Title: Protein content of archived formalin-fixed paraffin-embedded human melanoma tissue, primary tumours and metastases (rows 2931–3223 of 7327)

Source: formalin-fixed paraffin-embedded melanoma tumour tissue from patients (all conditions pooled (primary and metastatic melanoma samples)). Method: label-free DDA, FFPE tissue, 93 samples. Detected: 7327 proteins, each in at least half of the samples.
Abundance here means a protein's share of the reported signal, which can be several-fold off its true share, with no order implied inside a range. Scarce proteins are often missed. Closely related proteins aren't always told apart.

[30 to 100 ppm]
- AASDHPPT
- ABCB10
- ABHD17B
- AHCTF1
- AHCYL2
- AKAP9
- ALDH1L1
- ALG2
- AMDHD2
- ANG
- ARHGAP15
- ARL3
- ARMT1
- ARPIN
- ASH2L
- ATL2
- ATP5F1D
- ATP5F1EP2
- ATXN10
- BAG2
- BAIAP2
- BANK1
- BASP1
- BAX
- BCAM
- BCKDHB
- BLMH
- BRI3BP
- BRIX1
- BROX
- BTN3A3
- BYSL
- C6orf47
- CA14
- CACNA2D1
- CAV2
- CBR4
- CCDC71L
- CD5L
- CDS2
- CFAP90
- CGGBP1
- CHMP3
- CHMP7
- CHORDC1
- CIT
- CLEC11A
- CLIC2
- CLPB
- CMSS1
- COG7
- COPS6
- COPS7A
- CPQ
- CPS1
- CRKL
- CRYBG1
- CTSH
- CUL2
- CYFIP2
- CYGB
- CYP20A1
- CYP51A1
- DAG1
- DBR1
- DDB2
- DDX3Y
- DDX41
- DHX29
- DLK1
- DPM1
- DRP2
- EEFSEC
- EFR3A
- EIF3M
- ELP3
- EPHX2
- EPN1
- EPS8L2
- ERGIC3
- ESRP1
- EXOSC9
- FAHD2A
- FCHSD1
- FCSK
- FEN1
- FGR
- FIS1
- FN3KRP
- G3BP2
- GABARAPL2
- GALM
- GALNT7
- GBP5
- GCC1
- GGA1
- GGPS1
- GMFB
- GNAI3
- GPAM
- GRSF1
- GSDMD
- GSTM1
- GSTT1
- HEATR1
- HLA-DPA1
- HMBS
- HMGN1
- HOOK3
- HTATSF1
- IAH1
- IDUA
- IGFALS
- IGHV3-7
- IGHV4-4
- IGKV3-11
- IGKV4-1
- IGLV3-25
- IGLV7-46
- IGSF3
- INPPL1
- INTS14
- INTS3
- IRAG2
- ITGA3
- ITPR1
- JPT2
- KIAA2013
- KIF3B
- KLK10
- KPNA1
- KPNA2
- KRT33B
- KRT83
- L1CAM
- LAGE3
- LPCAT1
- LRCH4
- LSM4
- LSM8
- LYRM7
- MAEA
- MAVS
- MCCC1
- METAP1
- METAP2
- METTL3
- MFAP5
- MGAT1
- MIA3
- MICALL1
- MIOS
- MLPH
- MMP2
- MPI
- MRPL40
- MRPL44
- MRPL9
- MRPS18A
- MTM1
- MYEF2
- NAA50
- NAPG
- NBAS
- NDE1
- NDUFB5
- NDUFS6
- NDUFV3
- NECAP2
- NEDD4L
- NIF3L1
- NIPSNAP3A
- NPEPL1
- NQO2
- NT5C
- NUTF2
- NXF1
- OPTN
- OSBPL1A
- P0DOX3, Immunoglobulin delta heavy chain
- P4HA2
- PADI4
- PANK4
- PAPOLA
- PCOLCE
- PDPK1
- PGLYRP1
- PGM2L1
- PHF5A
- PIK3CA
- PIP4K2C
- PKLR
- PLGRKT
- PLRG1
- PNPLA2
- POFUT1
- POLD1
- POLDIP2
- POLR1B
- PPAN
- PPAT
- PPFIA1
- PPM1B
- PPM1G
- PPP3R1
- PPT1
- PRF1
- PRKACA
- PRPF38B
- PRPF4
- PSD2
- PSMF1
- PTGR1
- PTX3
- PUM3
- PWP2
- RAB28
- RAB9A
- RABGAP1
- RABL3
- RAE1
- RASA1
- RBBP4
- RBM8A
- RFTN1
- RP2
- RPL39
- RRP1B
- SAA4
- SAMD9
- SAMD9L
- SAT2
- SEC11A
- SEC24B
- SEPTIN4
- SF3A2
- SGPL1
- SIRPA
- SLC30A9
- SMAD3
- SNX4
- SORT1
- SPCS3
- SRGAP2
- SRPK2
- SRRM1
- SRSF9
- STX17
- SULT1A1
- SYNGR2
- SYPL1
- SYVN1
- TACC1
- TACSTD2
- TANGO2
- TBC1D15
- TBC1D23
- TBC1D24
- TBCE
- TEX10
- THBS2
- THOC5
- TIAL1
- TIGAR
- TMA7
- TMCO1
- TMED5
- TMEM63A
- TNFAIP8
- TOM1
- TRIM2
- TRIM21
- TRIP11
- TRNT1
- TRRAP
- TTC1
- TTI1
- TUBGCP3
- TXNDC17
- TXNRD2
- U2AF1
- UBE2D1
- UFC1
- USP39
- USP47
- VASN
- VBP1
- VDAC3
- VPS51
- VRK1
- WIPI2
- YES1
- ZC3H4